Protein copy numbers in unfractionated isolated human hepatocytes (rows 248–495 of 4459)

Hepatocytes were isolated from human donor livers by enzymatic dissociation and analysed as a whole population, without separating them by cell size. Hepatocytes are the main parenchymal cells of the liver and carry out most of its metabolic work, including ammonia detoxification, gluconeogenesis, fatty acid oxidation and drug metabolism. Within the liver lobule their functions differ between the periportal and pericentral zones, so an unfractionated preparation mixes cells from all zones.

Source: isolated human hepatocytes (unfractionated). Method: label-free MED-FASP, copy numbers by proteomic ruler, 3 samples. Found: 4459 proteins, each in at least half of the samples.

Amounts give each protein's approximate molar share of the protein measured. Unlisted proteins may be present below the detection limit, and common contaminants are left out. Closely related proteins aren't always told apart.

248. AOX1 – Aldehyde oxidase: 0.09%
249. ATP5ME – ATP synthase F(0) complex subunit e, mitochondrial: 0.09%
250. MIF – Macrophage migration inhibitory factor: 0.089%
251. AIFM1 – Apoptosis-inducing factor 1, mitochondrial: 0.089%
252. UQCRB – Cytochrome b-c1 complex subunit 7: 0.089%
253. PNPO – Pyridoxine-5'-phosphate oxidase: 0.088%
254. RPS3A – Small ribosomal subunit protein eS1: 0.087%
255. GANAB – Neutral alpha-glucosidase AB: 0.087%
256. RPL13 – Large ribosomal subunit protein eL13: 0.087%
257. HGD – Homogentisate 1,2-dioxygenase: 0.087%
258. PRDX3 – Thioredoxin-dependent peroxide reductase, mitochondrial: 0.087%
259. RPS16 – Small ribosomal subunit protein uS9: 0.087%
260. ATP5F1E/ATP5F1EP2 – ATP synthase F(1) complex subunit epsilon, mitochondrial: 0.086%
261. UGT1A6 – UDP-glucuronosyltransferase 1A6: 0.086%
262. PSMA1 – Proteasome subunit alpha type-1: 0.085%
263. CANX – Calnexin: 0.085%
264. ACOT1 – Acyl-coenzyme A thioesterase 1: 0.085%
265. SUCLG2 – Succinate--CoA ligase [GDP-forming] subunit beta, mitochondrial: 0.085%
266. COX5B – Cytochrome c oxidase subunit 5B, mitochondrial: 0.085%
267. RPS17 – Small ribosomal subunit protein eS17: 0.085%
268. ACADVL – Very long-chain specific acyl-CoA dehydrogenase, mitochondrial: 0.085%
269. RPL31 – Large ribosomal subunit protein eL31: 0.084%
270. RPS20 – Small ribosomal subunit protein uS10: 0.084%
271. SLC25A3 – Solute carrier family 25 member 3: 0.084%
272. GSTZ1 – Maleylacetoacetate isomerase: 0.084%
273. ALDH3A2 – Aldehyde dehydrogenase family 3 member A2: 0.084%
274. ALAD – Delta-aminolevulinic acid dehydratase: 0.083%
275. CYP1A2 – Cytochrome P450 1A2: 0.083%
276. NPM1 – Nucleophosmin: 0.083%
277. CYP4F3 – Cytochrome P450 4F3: 0.082%
278. TALDO1 – Transaldolase: 0.082%
279. RPLP1 – Large ribosomal subunit protein P1: 0.082%
280. CYP4A11 – Cytochrome P450 4A11: 0.082%
281. ATP5F1C – ATP synthase F(1) complex subunit gamma, mitochondrial: 0.081%
282. MAOA – Amine oxidase [flavin-containing] A: 0.081%
283. DPYS – Dihydropyrimidinase: 0.081%
284. GLO1 – Lactoylglutathione lyase: 0.081%
285. NNT – NAD(P) transhydrogenase, mitochondrial: 0.08%
286. RPSA – Small ribosomal subunit protein uS2: 0.08%
287. ESD – S-formylglutathione hydrolase: 0.08%
288. NADK2 – NAD kinase 2, mitochondrial: 0.08%
289. TPM3 – Tropomyosin alpha-3 chain: 0.079%
290. ALDH9A1 – 4-trimethylaminobutyraldehyde dehydrogenase: 0.079%
291. EEF2 – Elongation factor 2: 0.079%
292. IVD – Isovaleryl-CoA dehydrogenase, mitochondrial: 0.079%
293. RPL17 – Large ribosomal subunit protein uL22: 0.079%
294. RPS13 – Small ribosomal subunit protein uS15: 0.078%
295. RPLP0 – Large ribosomal subunit protein uL10: 0.078%
296. RPS19 – Small ribosomal subunit protein eS19: 0.078%
297. CFL1 – Cofilin-1: 0.077%
298. RPS14 – Small ribosomal subunit protein uS11: 0.077%
299. HMGCL – Hydroxymethylglutaryl-CoA lyase, mitochondrial: 0.077%
300. PSME2 – Proteasome activator complex subunit 2: 0.076%
301. PAH – Phenylalanine-4-hydroxylase: 0.076%
302. SARDH – Sarcosine dehydrogenase, mitochondrial: 0.076%
303. H1-0 – Histone H1.0: 0.076%
304. COX7A2L – Cytochrome c oxidase subunit 7A2-like, mitochondrial: 0.074%
305. ANXA5 – Annexin A5: 0.074%
306. UGT2B4 – UDP-glucuronosyltransferase 2B4: 0.074%
307. CYP2C9 – Cytochrome P450 2C9: 0.074%
308. CFL2 – Cofilin-2: 0.073%
309. MYL6 – Myosin light polypeptide 6: 0.073%
310. GDI2 – Rab GDP dissociation inhibitor beta: 0.073%
311. RPL12 – Large ribosomal subunit protein uL11: 0.073%
312. MPC1 – Mitochondrial pyruvate carrier 1: 0.073%
313. GPI – Glucose-6-phosphate isomerase: 0.072%
314. ACTN4 – Alpha-actinin-4: 0.071%
315. RPL23A – Large ribosomal subunit protein uL23: 0.071%
316. ACO1 – Cytoplasmic aconitate hydratase: 0.071%
317. TMEM205 – Transmembrane protein 205: 0.071%
318. GALK1 – Galactokinase: 0.07%
319. RPS4X – Small ribosomal subunit protein eS4, X isoform: 0.07%
320. RPS5 – Small ribosomal subunit protein uS7: 0.07%
321. HINT2 – Adenosine 5'-monophosphoramidase HINT2: 0.069%
322. UQCRQ – Cytochrome b-c1 complex subunit 8: 0.069%
323. RPL26 – Large ribosomal subunit protein uL24: 0.069%
324. TF – Serotransferrin: 0.069%
325. RPS2 – Small ribosomal subunit protein uS5: 0.069%
326. RPL6 – Large ribosomal subunit protein eL6: 0.069%
327. COMT – Catechol O-methyltransferase: 0.069%
328. EEF1G – Elongation factor 1-gamma: 0.069%
329. ALDH1B1 – Aldehyde dehydrogenase X, mitochondrial: 0.068%
330. FKBP2 – Peptidyl-prolyl cis-trans isomerase FKBP2: 0.068%
331. TMEM256 – Transmembrane protein 256: 0.067%
332. UQCRC2 – Cytochrome b-c1 complex subunit 2, mitochondrial: 0.067%
333. SEC61B – Protein transport protein Sec61 subunit beta: 0.067%
334. YWHAG – 14-3-3 protein gamma: 0.067%
335. RPL23 – Large ribosomal subunit protein uL14: 0.067%
336. RPN2 – Dolichyl-diphosphooligosaccharide--protein glycosyltransferase subunit 2: 0.067%
337. DDAH1 – N(G),N(G)-dimethylarginine dimethylaminohydrolase 1: 0.066%
338. CES2 – Cocaine esterase: 0.066%
339. RPL14 – Large ribosomal subunit protein eL14: 0.066%
340. ECI2 – Enoyl-CoA delta isomerase 2: 0.066%
341. ATP5IF1 – ATPase inhibitor, mitochondrial: 0.066%
342. NME2 – Nucleoside diphosphate kinase B: 0.065%
343. MYL12B – Myosin regulatory light chain 12B: 0.065%
344. FASN – Fatty acid synthase: 0.065%
345. MYH9 – Myosin-9: 0.065%
346. RPS7 – Small ribosomal subunit protein eS7: 0.065%
347. AKR1D1 – Aldo-keto reductase family 1 member D1: 0.064%
348. PIPOX – Peroxisomal sarcosine oxidase: 0.064%
349. LMNA – Prelamin-A/C: 0.063%
350. ARF1/ARF3 – ADP-ribosylation factor 1: 0.063%
351. ETFDH – Electron transfer flavoprotein-ubiquinone oxidoreductase, mitochondrial: 0.063%
352. RPS26/RPS26P11 – Small ribosomal subunit protein eS26: 0.063%
353. UGT2B17 – UDP-glucuronosyltransferase 2B17: 0.063%
354. MDH1 – Malate dehydrogenase, cytoplasmic: 0.063%
355. TPP1 – Tripeptidyl-peptidase 1: 0.063%
356. RPL7 – Large ribosomal subunit protein uL30: 0.062%
357. YWHAZ – 14-3-3 protein zeta/delta: 0.062%
358. HNRNPA2B1 – Heterogeneous nuclear ribonucleoproteins A2/B1: 0.062%
359. RPL7A – Large ribosomal subunit protein eL8: 0.062%
360. HNRNPK – Heterogeneous nuclear ribonucleoprotein K: 0.062%
361. AGL – Glycogen debranching enzyme: 0.062%
362. HAGH – Hydroxyacylglutathione hydrolase, mitochondrial: 0.062%
363. POR – NADPH--cytochrome P450 reductase: 0.062%
364. PSMA7 – Proteasome subunit alpha type-7: 0.062%
365. SPRYD4 – SPRY domain-containing protein 4: 0.062%
366. TTC36 – Tetratricopeptide repeat protein 36: 0.061%
367. SDHA – Succinate dehydrogenase [ubiquinone] flavoprotein subunit, mitochondrial: 0.061%
368. SFXN1 – Sideroflexin-1: 0.061%
369. DMGDH – Dimethylglycine dehydrogenase, mitochondrial: 0.061%
370. SLC25A20 – Mitochondrial carnitine/acylcarnitine carrier protein: 0.06%
371. RPS8 – Small ribosomal subunit protein eS8: 0.06%
372. ACAT2 – Acetyl-CoA acetyltransferase, cytosolic: 0.06%
373. ARHGDIA – Rho GDP-dissociation inhibitor 1: 0.06%
374. RPL4 – Large ribosomal subunit protein uL4: 0.059%
375. HSD17B11 – Estradiol 17-beta-dehydrogenase 11: 0.059%
376. NDUFA9 – NADH dehydrogenase [ubiquinone] 1 alpha subcomplex subunit 9, mitochondrial: 0.059%
377. CTH – Cystathionine gamma-lyase: 0.059%
378. HMGB1/HMGB1P1 – High mobility group protein B1: 0.059%
379. GCDH – Glutaryl-CoA dehydrogenase, mitochondrial: 0.059%
380. APMAP – Adipocyte plasma membrane-associated protein: 0.058%
381. ATP5MJ – ATP synthase F(0) complex subunit j, mitochondrial: 0.058%
382. UROC1 – Urocanate hydratase: 0.058%
383. DNPH1 – 5-hydroxymethyl-dUMP N-hydrolase: 0.058%
384. BPHL – Serine hydrolase BPHL: 0.058%
385. BAAT – Bile acid-CoA:amino acid N-acyltransferase: 0.058%
386. RPL35 – Large ribosomal subunit protein uL29: 0.057%
387. TUFM – Elongation factor Tu, mitochondrial: 0.057%
388. RPS6 – Small ribosomal subunit protein eS6: 0.057%
389. ACOX2 – Peroxisomal acyl-coenzyme A oxidase 2: 0.056%
390. UQCRC1 – Cytochrome b-c1 complex subunit 1, mitochondrial: 0.056%
391. TGM2 – Protein-glutamine gamma-glutamyltransferase 2: 0.056%
392. RPS12 – Small ribosomal subunit protein eS12: 0.056%
393. RPL11 – Large ribosomal subunit protein uL5: 0.055%
394. APOC1 – Apolipoprotein C-I: 0.055%
395. ECHDC3 – Enoyl-CoA hydratase domain-containing protein 3, mitochondrial: 0.055%
396. IQGAP2 – Ras GTPase-activating-like protein IQGAP2: 0.055%
397. PRKCSH – Glucosidase 2 subunit beta: 0.055%
398. PON3 – Serum paraoxonase/lactonase 3: 0.055%
399. CYP2E1 – Cytochrome P450 2E1: 0.055%
400. ENO3 – Beta-enolase: 0.055%
401. SUCLG1 – Succinate--CoA ligase [ADP/GDP-forming] subunit alpha, mitochondrial: 0.055%
402. RPL21 – Large ribosomal subunit protein eL21: 0.055%
403. MGST2 – Microsomal glutathione S-transferase 2: 0.055%
404. QPRT – Nicotinate-nucleotide pyrophosphorylase [carboxylating]: 0.055%
405. RPL27A – Large ribosomal subunit protein uL15: 0.054%
406. FAU – Ubiquitin-like FUBI-ribosomal protein eS30 fusion protein: 0.054%
407. DHRS4 – Dehydrogenase/reductase SDR family member 4: 0.054%
408. RPL8 – Large ribosomal subunit protein uL2: 0.054%
409. HSD17B8 – (3R)-3-hydroxyacyl-CoA dehydrogenase: 0.054%
410. HP – Haptoglobin: 0.054%
411. BHMT2 – S-methylmethionine--homocysteine S-methyltransferase BHMT2: 0.054%
412. FAM162A – Protein FAM162A: 0.054%
413. RPL10/RPL10L – Large ribosomal subunit protein uL16: 0.054%
414. SPR – Sepiapterin reductase: 0.054%
415. RPL13A – Large ribosomal subunit protein uL13: 0.054%
416. CSTB – Cystatin-B: 0.053%
417. HDGF – Hepatoma-derived growth factor: 0.053%
418. C11orf54 – Ester hydrolase C11orf54: 0.053%
419. EEF1B2 – Elongation factor 1-beta: 0.053%
420. ISOC2 – Isochorismatase domain-containing protein 2: 0.053%
421. PSMA2 – Proteasome subunit alpha type-2: 0.052%
422. PON1 – Serum paraoxonase/arylesterase 1: 0.052%
423. PSAT1 – Phosphoserine aminotransferase: 0.052%
424. UGDH – UDP-glucose 6-dehydrogenase: 0.052%
425. HSP90AA1 – Heat shock protein HSP 90-alpha: 0.052%
426. UGT2B10 – UDP-glucuronosyltransferase 2B10: 0.052%
427. TBCA – Tubulin-specific chaperone A: 0.052%
428. BCAP31 – B-cell receptor-associated protein 31: 0.051%
429. SEC14L2 – SEC14-like protein 2: 0.051%
430. RPL5 – Large ribosomal subunit protein uL18: 0.051%
431. ACO2 – Aconitate hydratase, mitochondrial: 0.051%
432. REEP5 – Receptor expression-enhancing protein 5: 0.051%
433. PSMA3 – Proteasome subunit alpha type-3: 0.049%
434. RPL10A – Large ribosomal subunit protein uL1: 0.049%
435. LGALS1 – Galectin-1: 0.049%
436. RPS15 – Small ribosomal subunit protein uS19: 0.049%
437. RPL36 – Large ribosomal subunit protein eL36: 0.049%
438. EIF4A1 – Eukaryotic initiation factor 4A-I: 0.049%
439. CTSB – Cathepsin B: 0.049%
440. RACK1 – Small ribosomal subunit protein RACK1: 0.048%
441. NAPRT – Nicotinate phosphoribosyltransferase: 0.048%
442. PECR – Peroxisomal trans-2-enoyl-CoA reductase: 0.048%
443. RPL3 – Large ribosomal subunit protein uL3: 0.048%
444. PGD – 6-phosphogluconate dehydrogenase, decarboxylating: 0.048%
445. RPS21 – Small ribosomal subunit protein eS21: 0.048%
446. RAB1A – Ras-related protein Rab-1A: 0.048%
447. SCCPDH – Saccharopine dehydrogenase-like oxidoreductase: 0.048%
448. SLC27A2 – Long-chain fatty acid transport protein 2: 0.048%
449. RPL34 – Large ribosomal subunit protein eL34: 0.048%
450. ATP5PF – ATP synthase peripheral stalk subunit F6, mitochondrial: 0.048%
451. RRBP1 – Ribosome-binding protein 1: 0.047%
452. CYP27A1 – Sterol 26-hydroxylase, mitochondrial: 0.047%
453. RGN – Regucalcin: 0.047%
454. SLC25A5 – ADP/ATP translocase 2: 0.046%
455. STOM – Stomatin: 0.046%
456. MCCC2 – Methylcrotonoyl-CoA carboxylase beta chain, mitochondrial: 0.046%
457. RPL28 – Large ribosomal subunit protein eL28: 0.046%
458. RPL19 – Large ribosomal subunit protein eL19: 0.046%
459. MMUT – Methylmalonyl-CoA mutase, mitochondrial: 0.046%
460. RPS23 – Small ribosomal subunit protein uS12: 0.045%
461. MPC2 – Mitochondrial pyruvate carrier 2: 0.045%
462. TMT1B – Thiol S-methyltransferase TMT1B: 0.045%
463. HDHD3 – Haloacid dehalogenase-like hydrolase domain-containing protein 3: 0.045%
464. CISD1 – CDGSH iron-sulfur domain-containing protein 1: 0.045%
465. TMED2 – Transmembrane emp24 domain-containing protein 2: 0.045%
466. RPL32 – Large ribosomal subunit protein eL32: 0.045%
467. APOC3 – Apolipoprotein C-III: 0.044%
468. ENTPD5 – Nucleoside diphosphate phosphatase ENTPD5: 0.044%
469. RPL15 – Large ribosomal subunit protein eL15: 0.044%
470. GLRX – Glutaredoxin-1: 0.044%
471. RPL29 – Large ribosomal subunit protein eL29: 0.044%
472. UQCRFS1/UQCRFS1P1 – Cytochrome b-c1 complex subunit Rieske, mitochondrial: 0.044%
473. GALE – UDP-glucose 4-epimerase: 0.044%
474. GBE1 – 1,4-alpha-glucan-branching enzyme: 0.044%
475. RPS25 – Small ribosomal subunit protein eS25: 0.044%
476. RPL27 – Large ribosomal subunit protein eL27: 0.043%
477. HNRNPA3 – Heterogeneous nuclear ribonucleoprotein A3: 0.043%
478. ARF4 – ADP-ribosylation factor 4: 0.043%
479. NDUFB4 – NADH dehydrogenase [ubiquinone] 1 beta subcomplex subunit 4: 0.043%
480. MLEC – Malectin: 0.043%
481. PGRMC2 – Membrane-associated progesterone receptor component 2: 0.043%
482. RAB14 – Ras-related protein Rab-14: 0.042%
483. RAD23B – UV excision repair protein RAD23 homolog B: 0.042%
484. PPIF – Peptidyl-prolyl cis-trans isomerase F, mitochondrial: 0.042%
485. TXNDC5 – Thioredoxin domain-containing protein 5: 0.042%
486. CBS – Cystathionine beta-synthase: 0.042%
487. SLC2A2 – Solute carrier family 2, facilitated glucose transporter member 2: 0.042%
488. APOE – Apolipoprotein E: 0.041%
489. HNRNPC – Heterogeneous nuclear ribonucleoproteins C1/C2: 0.041%
490. NDUFA7 – NADH dehydrogenase [ubiquinone] 1 alpha subcomplex subunit 7: 0.041%
491. CLYBL – Citramalyl-CoA lyase, mitochondrial: 0.041%
492. CYP8B1 – 7-alpha-hydroxycholest-4-en-3-one 12-alpha-hydroxylase: 0.041%
493. RPS24 – Small ribosomal subunit protein eS24: 0.041%
494. APOA1 – Apolipoprotein A-I: 0.04%
495. AADAC – Arylacetamide deacetylase: 0.04%